## Cytochrome c oxidase assembly factor 6 (COA6), Macaca fascicularis

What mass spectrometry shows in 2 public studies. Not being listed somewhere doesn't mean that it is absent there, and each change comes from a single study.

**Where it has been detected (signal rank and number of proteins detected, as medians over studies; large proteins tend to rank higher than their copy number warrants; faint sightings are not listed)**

  cerebral cortex — no. 2200 of 5300 (1 study)
  spinal cord — no. 2400 of 5200 (1 study)

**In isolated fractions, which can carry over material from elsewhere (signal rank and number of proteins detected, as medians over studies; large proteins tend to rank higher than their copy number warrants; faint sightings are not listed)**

  cerebral cortex, synaptosomes — no. 1100 of 7900 (1 study)